Title: Oedogonium filamentous alga after 7 days at simulated Melbourne summer conditions compared with the stock culture

Cultures of the filamentous green alga Oedogonium were moved from the stock culture into conditions mimicking an average Melbourne summer and held there for seven days. Summer-acclimated filaments had about half the chlorophyll a of winter-acclimated ones. Only proteins encoded in the chloroplast genome are well covered by the available database.

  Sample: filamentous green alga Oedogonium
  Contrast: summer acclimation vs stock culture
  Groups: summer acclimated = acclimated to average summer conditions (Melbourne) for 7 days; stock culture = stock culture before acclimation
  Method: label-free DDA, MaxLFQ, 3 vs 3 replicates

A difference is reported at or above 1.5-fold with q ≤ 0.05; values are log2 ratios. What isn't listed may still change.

Of 45 proteins compared, 3 were higher and 5 lower in “summer acclimated” than in “stock culture”.

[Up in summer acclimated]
gene	name	log2 fold change	consistent replicates
tufA	Translational elongation factor Tu	+0.9	3/3
rpl2	Ribosomal protein L2	+0.7	3/3

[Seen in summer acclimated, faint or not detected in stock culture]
gene	protein name	replicates detected
rps12	Ribosomal protein S12	3/3

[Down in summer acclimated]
symbol	protein	log2 fold change	consistent replicates
chlB	ChlB subunit of protochlorophyllide reductase	-1.6	3/3
chlN	Light-independent protochlorophyllide reductase subunit N	-0.9	2/2
psbH	10 kDa phosphoprotein of photosystem II	-0.7	3/3
psaC	Subunit VII of photosystem I	-0.7	3/3
psbE	Cytochrome b559 alpha subunit of photosystem II	-0.6	3/3

ChlB and ChlN, two subunits of the light-independent protochlorophyllide reductase that makes chlorophyll precursors in the dark, are both lower after summer acclimation. This fits the reduced chlorophyll content seen under summer conditions. The plastid translation machinery, including elongation factor Tu and ribosomal protein L2, moves the other way.